Title: Serine/threonine-protein phosphatase PP2A-like PPG1 (PPG1) in Saccharomyces cerevisiae

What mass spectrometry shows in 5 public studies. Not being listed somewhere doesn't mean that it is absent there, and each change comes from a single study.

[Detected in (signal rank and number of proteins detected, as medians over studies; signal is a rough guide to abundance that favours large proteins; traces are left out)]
- cultured cells | rank 2700 of 4400 (3 studies, 2300 to 3000)

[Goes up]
- 2 ug/ml tunicamycin (3 h) vs untreated, in whole-cell homogenate of Saccharomyces cerevisiae (strain SSY122) cells grown in SCD medium: quantified only in tunicamycin (n=3)

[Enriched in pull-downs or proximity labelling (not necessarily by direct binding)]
- microcystin-LR beads (exponentially growing cells) vs empty beads, in pull-downs from Saccharomyces cerevisiae cell lysates: quantified only in MCLR exponential (n=3)